RNA-binding protein 45 (Rbm45) in Rattus norvegicus

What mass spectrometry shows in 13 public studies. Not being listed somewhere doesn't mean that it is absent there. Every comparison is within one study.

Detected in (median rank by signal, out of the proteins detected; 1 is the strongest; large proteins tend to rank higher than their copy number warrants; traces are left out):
kidney tubules | no. 2600 of 5900 (1 study)
INS-1 832/13 cells | no. 2000 of 3200 (1 study)
R28 cells | no. 2300 of 4200 (1 study)
glomerulus | no. 3400 of 6200 (1 study)
INS-1 cells | no. 3300 of 5000 (1 study)
cardiomyocytes | no. 3600 of 5500 (1 study)
testis | no. 3600 of 5600 (1 study)
heart primordium | no. 4400 of 7200 (1 study)
heart | no. 4200 of 6700 (1 study)
neurointermediate lobe of pituitary | no. 4500 of 7400 (2 studies, 4500 to 4600)
primitive heart tube | no. 4800 of 7100 (1 study)
bone marrow mesenchymal stromal cells | no. 5000 of 7300 (1 study)
INS-1E cells | no. 6500 of 10000 (1 study)

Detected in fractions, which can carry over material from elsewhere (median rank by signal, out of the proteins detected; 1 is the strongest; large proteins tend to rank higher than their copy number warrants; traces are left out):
INS-1E cells, nucleus | no. 2600 of 9300 (1 study)

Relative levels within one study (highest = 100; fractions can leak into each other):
fractions of INS-1E cells: nucleus 100, whole 13, membranes 10, cytoplasm 4

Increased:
membrane-enriched fraction of rat L6 myoblast cell line differentiated into myotubes; 3 days of differentiation vs undifferentiated myoblasts: 1.4-fold (n=3)
membrane-enriched fraction of rat L6 myoblast cell line differentiated into myotubes; 7-day myotubes vs undifferentiated myoblasts: 1.6-fold (n=3)

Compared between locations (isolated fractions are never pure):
Rattus norvegicus INS-1E cells; nucleus vs total lysate: 7-fold higher (n=3)